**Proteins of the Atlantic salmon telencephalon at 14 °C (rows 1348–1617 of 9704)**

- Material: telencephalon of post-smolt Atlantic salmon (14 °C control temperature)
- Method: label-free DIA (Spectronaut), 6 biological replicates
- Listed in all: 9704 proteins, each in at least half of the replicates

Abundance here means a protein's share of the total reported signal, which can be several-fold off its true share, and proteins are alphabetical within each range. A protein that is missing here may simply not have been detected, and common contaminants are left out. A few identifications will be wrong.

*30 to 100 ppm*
- 1433E 14-3-3 protein epsilon
- 2A5E Serine/threonine protein phosphatase 2A regulatory subunit
- ABHDA Abhydrolase domain-containing protein 10, mitochondrial
- ACBD7 Acyl-CoA-binding domain-containing protein 7
- ap3b2 AP-3 complex subunit beta-2 isoform X1
- arhgef1 Rho guanine nucleotide exchange factor 1 isoform X1
- armc6 Armadillo repeat-containing protein 6
- atad3 ATPase family AAA domain-containing protein 3 isoform X1
- BOLA2 BolA-like protein 2
- brp44 Mitochondrial pyruvate carrier
- bsg Basigin isoform X1
- CAPZB F-actin-capping protein subunit beta
- CDC42 Cell division control protein 42 homolog
- chdh Choline dehydrogenase
- clasp2 CLIP-associating protein 2 isoform X1
- CMTD1 Catechol O-methyltransferase domain-containing protein 1
- CNN3 Calponin
- COPD Coatomer subunit delta
- coro1c Coronin
- CPNS1 Calpain small subunit 1
- crj1a Crystallin J1A isoform X1
- csn7a COP9 signalosome complex subunit 7a isoform X1
- CTL2 Choline transporter-like protein
- ctnna2 Catenin alpha-2 isoform X1
- DDAH2 dimethylargininase
- DEMA Dematin
- dvl1 Segment polarity protein dishevelled homolog DVL-1 isoform X1
- DYLT3 Dynein light chain Tctex-type 3
- echs1 Enoyl Coenzyme A hydratase short chain 1 mitochondrial
- eif3e Eukaryotic translation initiation factor 3 subunit E
- EIF3I Eukaryotic translation initiation factor 3 subunit I
- FLOT1 Flotillin
- FPPS Farnesyl pyrophosphate synthase
- gad1 Glutamate decarboxylase 1
- GALK2 N-acetylgalactosamine kinase
- GBG2 Guanine nucleotide-binding protein subunit gamma
- ggt7 Glutathione hydrolase
- glo1 Lactoylglutathione lyase
- gng4 Guanine nucleotide-binding protein subunit gamma
- GNPI Glucosamine-6-phosphate isomerase
- gsr Glutathione reductase
- H1 Histone H1
- HIBCH 3-hydroxyisobutyryl-CoA hydrolase
- hnrh1 Heterogeneous nuclear ribonucleoprotein H isoform X1
- hrsp12 2-iminobutanoate/2-iminopropanoate deaminase
- hsd17b4 Peroxisomal multifunctional enzyme type 2
- IF5 Eukaryotic translation initiation factor 5
- ITM2A Integral membrane protein 2
- k0090 ER membrane protein complex subunit 1
- KAT3 Kynurenine--oxoglutarate transaminase 3
- KPRA Phosphoribosyl pyrophosphate synthetase-associated protein 1
- kpyk Pyruvate kinase
- lmnb2 Lamin-B2
- LOC100194712 2-oxoisovalerate dehydrogenase subunit beta, mitochondrial
- LOC100196671 phosphopyruvate hydratase
- LOC100380663 Myosin-11 isoform X1
- LOC100380736 Protein arginine N-methyltransferase 5
- LOC100380751 Tenascin isoform X1
- LOC106560550 Complement factor H-like
- LOC106560579 Retinal rod rhodopsin-sensitive cGMP 3',5'-cyclic phosphodiesterase subunit delta
- LOC106560618 Ras-related protein Rab-6B isoform X1
- LOC106560692 ATP-dependent RNA helicase
- LOC106560745 Mannose-6-phosphate isomerase
- LOC106561094 creatine kinase
- LOC106561138 CAP-Gly domain-containing linker protein 1-like
- LOC106561539 tryptophan 5-monooxygenase
- LOC106561966 26S protease regulatory subunit 6A-B-like isoform X1
- LOC106562047 Heterogeneous nuclear ribonucleoprotein K
- LOC106562326 Synaptotagmin-7-like
- LOC106562343 Xaa-Pro dipeptidase-like
- LOC106562743 UPF0606 protein KIAA1549L-like isoform X1
- LOC106563087 Short-chain specific acyl-CoA dehydrogenase, mitochondrial-like isoform X1
- LOC106563529 Vesicular glutamate transporter 2.1-like
- LOC106563750 Reticulon
- LOC106564260 cAMP-dependent protein kinase
- LOC106564302 Transportin-2-like
- LOC106565168 Protein bassoon-like isoform X1
- LOC106565228 Intermediate filament protein ON3-like
- LOC106565459 Heterogeneous nuclear ribonucleoprotein A1-like isoform X1
- LOC106565886 Heterochromatin protein 1-binding protein 3-like
- LOC106567831 Transgelin
- LOC106568007 Drebrin-like isoform X1
- LOC106568349 Septin
- LOC106568726 Plasminogen activator inhibitor 1 RNA-binding protein-like isoform X2
- LOC106568845 Long-chain-fatty-acid--CoA ligase 3-like
- LOC106568905 Glycogen debranching enzyme
- LOC106568956 Dipeptidyl peptidase 9-like isoform X1
- LOC106569002 Coatomer subunit beta'-like
- LOC106569171 Cadherin-2-like
- LOC106569974 Sodium/potassium-transporting ATPase subunit alpha
- LOC106570608 Small nuclear ribonucleoprotein Sm D1
- LOC106570629 Programmed cell death 6-interacting protein-like
- LOC106571474 non-specific serine/threonine protein kinase
- LOC106571586 Heterogeneous nuclear ribonucleoprotein U-like
- LOC106571596 Saccharopine dehydrogenase-like oxidoreductase
- LOC106571977 Transketolase-like
- LOC106572368 Plexin-A1-like isoform X1
- LOC106572922 Host cell factor 1-like
- LOC106573542 Scaffold attachment factor B2-like isoform X1
- LOC106575498 Probable ubiquitin carboxyl-terminal hydrolase FAF-X
- LOC106575500 RNA helicase
- LOC106575551 Importin subunit alpha
- LOC106577801 GMP reductase
- LOC106577824 Prostaglandin reductase 1
- LOC106577911 Dynactin subunit 1
- LOC106578050 Prefoldin subunit 3
- LOC106578170 Fibrinogen beta chain-like
- LOC106578327 Eukaryotic translation initiation factor 3 subunit C
- LOC106578801 Calpain-2 catalytic subunit-like
- LOC106579284 Uncharacterized protein LOC106579284 isoform X1
- LOC106579706 Proteasome activator complex subunit 2-like
- LOC106579752 Phospholipid scramblase
- LOC106579830 non-specific serine/threonine protein kinase
- LOC106580533 Tenascin-like isoform X1
- LOC106580620 Succinyl-CoA:3-ketoacid-coenzyme A transferase
- LOC106580821 Transgelin
- LOC106581015 Olfactory marker protein-like
- LOC106581152 Neural cell adhesion molecule 1-like isoform X1
- LOC106581456 GMP synthase (glutamine-hydrolyzing)
- LOC106582147 Splicing factor U2AF 35 kDa subunit isoform X1
- LOC106582249 Plastin-2
- LOC106582466 RNA-binding protein 45-like
- LOC106582679 RNA helicase
- LOC106582765 GDH/6PGL endoplasmic bifunctional protein-like
- LOC106582942 Synaptoporin-like
- LOC106583258 NADH-cytochrome b5 reductase
- LOC106583634 Copine-9-like isoform X1
- LOC106583922 Protein arginine N-methyltransferase 1-like isoform X1
- LOC106583951 Malic enzyme
- LOC106584362 Phosphatase and actin regulator 4
- LOC106584475 DCC-interacting protein 13-beta-like
- LOC106584498 Transporter
- LOC106584549 protein-tyrosine-phosphatase
- LOC106584732 Disintegrin and metalloproteinase domain-containing protein 10-like isoform X1
- LOC106584746 Aromatase isoform X1
- LOC106585069 Prisilkin-39-like
- LOC106585483 Translational activator GCN1-like
- LOC106586637 Lysophosphatidic acid phosphatase type 6-like
- LOC106587217 Neuroplastin-like isoform X1
- LOC106587331 AP-1 complex subunit gamma
- LOC106587580 Alpha-ketoglutarate-dependent dioxygenase FTO-like
- LOC106589546 Mitochondrial import receptor subunit TOM22 homolog
- LOC106589936 CDGSH iron-sulfur domain-containing protein 1-like isoform X1
- LOC106589992 Peptidyl-prolyl cis-trans isomerase
- LOC106590178 Poly(U)-binding-splicing factor PUF60-like isoform X1
- LOC106590683 Uncharacterized protein LOC106590683
- LOC106592110 Far upstream element-binding protein 2-like isoform X1
- LOC106592621 Calcium-regulated heat stable protein 1-like
- LOC106592882 cAMP-regulated phosphoprotein 19-like isoform X1
- LOC106593146 TOM1-like protein 2
- LOC106593267 Latrophilin-1-like
- LOC106593347 ATP-dependent 6-phosphofructokinase, liver type-like
- LOC106594940 Neurocalcin-delta A-like
- LOC106596057 NADH dehydrogenase [ubiquinone] 1 beta subcomplex subunit 8, mitochondrial
- LOC106598624 Galectin
- LOC106599624 1-phosphatidylinositol 4,5-bisphosphate phosphodiesterase
- LOC106600038 protein-tyrosine-phosphatase
- LOC106600640 Rab11 family-interacting protein 1-like isoform X1
- LOC106601190 Ras-related protein Rab-3
- LOC106602319 Leucine-rich repeat-containing protein 57-like
- LOC106602564 Fibrinogen gamma chain-like
- LOC106602594 Clathrin light chain
- LOC106603153 Sodium/calcium exchanger 1-like
- LOC106603170 FUN14 domain-containing protein 1A-like isoform X1
- LOC106603351 Ras-related protein Rab-6A-like isoform X1
- LOC106603383 Myelin proteolipid protein isoform X2
- LOC106603600 Misshapen-like kinase 1 isoform X1
- LOC106603642 Cell adhesion molecule 1-like isoform X1
- LOC106603708 DNA-(apurinic or apyrimidinic site) lyase
- LOC106603967 Core histone macro-H2A
- LOC106604549 Protein farnesyltransferase/geranylgeranyltransferase type-1 subunit alpha-like isoform X1
- LOC106604709 Atlastin-3-like
- LOC106605312 Nestin-like isoform X1
- LOC106605320 Brevican core protein-like isoform X1
- LOC106605406 Poliovirus receptor-like isoform X1
- LOC106606037 Endoplasmic reticulum resident protein 44-like
- LOC106606054 Pyruvate dehydrogenase [acetyl-transferring]-phosphatase 1, mitochondrial-like
- LOC106606286 Brain-specific angiogenesis inhibitor 1-associated protein 2
- LOC106606358 BTB/POZ domain-containing protein 17-like isoform X1
- LOC106606436 Pyrroline-5-carboxylate reductase
- LOC106606500 heme oxygenase (biliverdin-producing)
- LOC106606510 Heat shock protein 75 kDa, mitochondrial-like
- LOC106607474 Neurabin-2-like
- LOC106607754 Protein LEG1 homolog
- LOC106607915 40S ribosomal protein S17
- LOC106608134 Serine/threonine protein phosphatase 2A regulatory subunit
- LOC106608589 Reticulon
- LOC106609034 Wiskott-Aldrich syndrome protein family member
- LOC106609595 Protein piccolo-like
- LOC106609762 Plexin-A4-like
- LOC106610070 Parvalbumin
- LOC106610273 Acidic leucine-rich nuclear phosphoprotein 32 family member
- LOC106610660 Ribosomal protein S6 kinase
- LOC106610995 Heat shock 70 kDa protein 4L-like isoform X1
- LOC106611263 Gephyrin-like isoform X1
- LOC106611423 Mitochondrial proton/calcium exchanger protein
- LOC106611514 Septin
- LOC106611562 NADH dehydrogenase [ubiquinone] 1 alpha subcomplex subunit 1
- LOC106611802 Saxitoxin and tetrodotoxin-binding protein 1-like
- LOC106612153 60S ribosomal protein L26
- LOC106612789 Serine/arginine-rich splicing factor 1B-like
- LOC106613145 von Willebrand factor A domain-containing protein 5A-like isoform X1
- LOC106613237 cGMP-dependent 3',5'-cyclic phosphodiesterase-like
- LOC106613487 Profilin
- lonp1 Lon protease homolog, mitochondrial
- map2k1 Dual specificity mitogen-activated protein kinase kinase 1
- mfn2 Mitofusin-2
- mmab Cob(I)yrinic acid a,c-diamide adenosyltransferase, mitochondrial
- MT-ND1 NADH-ubiquinone oxidoreductase chain 1
- ncl Nucleolin
- ncoa5 Nuclear receptor coactivator 5 isoform X1
- NDUA5 NADH dehydrogenase [ubiquinone] 1 alpha subcomplex subunit 5
- NDUA9 NADH dehydrogenase 1 alpha subcomplex subunit 9, mitochondrial
- NDUS5 NADH dehydrogenase [ubiquinone] iron-sulfur protein 5
- nebl Nebulette
- negr1 Neuronal growth regulator 1 isoform X1
- NFS1 cysteine desulfurase
- pacsin1 Protein kinase C and casein kinase substrate in neurons protein 1 isoform X1
- PDIA6 Protein disulfide-isomerase A6
- PHT4 4,5-dihydroxyphthalate dehydrogenase
- pithd1 PITH domain-containing protein 1
- postn periostin
- ppp2r5b Serine/threonine protein phosphatase 2A regulatory subunit
- prkce Protein kinase C
- PROF2 Profilin
- PRVU Parvalbumin
- PSA6 Proteasome subunit alpha type
- PSB1A Proteasome subunit beta
- psmd6 26S proteasome non-ATPase regulatory subunit 6
- PTPA Serine/threonine-protein phosphatase 2A activator
- QCR6 Cytochrome b-c1 complex subunit 6, mitochondrial
- RAB7A Ras-related protein Rab-7a
- rabl6 Rab-like protein 6 isoform X1
- RAP1B small monomeric GTPase
- RL14 60S ribosomal protein L14
- RL35A 60S ribosomal protein L35a
- rogdi Protein rogdi homolog
- rpl34 60S ribosomal protein L34
- rpl38 60S ribosomal protein L38
- rps20 40S ribosomal protein S20
- rps29 40S ribosomal protein S29
- RS3 DNA-(apurinic or apyrimidinic site) lyase
- S10A1 Protein S100
- sart3 Squamous cell carcinoma antigen recognized by T-cells 3 isoform X1
- SFRS2 Serine/arginine-rich splicing factor 2 isoform X1
- SFRS9 Splicing factor, arginine/serine-rich 9
- sh3bgrl SH3 domain-binding glutamic acid-rich-like protein
- SKP1 S-phase kinase-associated protein 1
- smg1 non-specific serine/threonine protein kinase
- snx2 Sorting nexin-2 isoform X1
- spsy Spermine synthase isoform X1
- srsf9 Serine/arginine-rich splicing factor 9
- SYRC Arginine--tRNA ligase, cytoplasmic
- tbc1d24 TBC1 domain family member 24
- TBCA Tubulin-specific chaperone A
- TMED9 Transmembrane emp24 domain-containing protein 9
- tpp2 Tripeptidyl-peptidase 2
- TPPC3 Trafficking protein particle complex subunit
- trpc4ap Short transient receptor potential channel 4-associated protein
- tsn Translin
- TYPH Thymidine phosphorylase
- ube2l3 Ubiquitin-conjugating enzyme E2 L3
- UFD1 Ubiquitin fusion degradation protein 1 homolog
- VATE1 V-type proton ATPase subunit E 1-like
- VIGLN Vigilin
- VPS29 Vacuolar protein sorting-associated protein 29
- vps39 Vam6/Vps39-like protein isoform X1
- vps45 Vacuolar protein sorting-associated protein 45 isoform X1
- Y3374 Methyltransferase DDB_G0268948
- zc2hc1a Zinc finger C2HC domain-containing protein 1A isoform X1